PC 14:0_22:4

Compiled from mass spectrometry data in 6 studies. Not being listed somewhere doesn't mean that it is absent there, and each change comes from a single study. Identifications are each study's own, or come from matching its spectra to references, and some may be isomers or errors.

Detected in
bone marrow-derived macrophages (Mus musculus) | 2 studies
MCF-7 cells (Homo sapiens) | 1 study
A549 cells (Homo sapiens) | 1 study
liver (Mus musculus) | 1 study
white adipose tissue (Myotis lucifugus) | 1 study

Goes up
TLR3 ligand (48 h) vs no ligand, both preloaded with acetylated LDL, in bone marrow-derived macrophages from male C57BL/6J mice: 2.3× (n=4)
TLR3 ligand (24 h) vs untreated, in bone marrow-derived macrophages differentiated in culture from C57BL/6J mice: 3.7× (n=4)
TLR4 ligand (24 h) vs untreated, in bone marrow-derived macrophages differentiated in culture from C57BL/6J mice: 1.9× (n=4)
TLR3 ligand (48 h) vs untreated, in bone marrow-derived macrophages differentiated in culture from C57BL/6J mice: 5.4× (n=4)
TLR4 ligand (48 h) vs untreated, in bone marrow-derived macrophages differentiated in culture from C57BL/6J mice: 1.8× (n=4)
LPS plus IFNγ vs untreated, in bone marrow-derived macrophages from mice: 2.2× (n=4)
chronic 10% CCl4 vs olive oil control, in liver of adult male mice: 1.8× (n=6)
acute 1% CCl4 vs olive oil control, in liver of adult male mice: 2× (n=6)
acute 5% CCl4 vs olive oil control, in liver of adult male mice: 1.7× (n=6)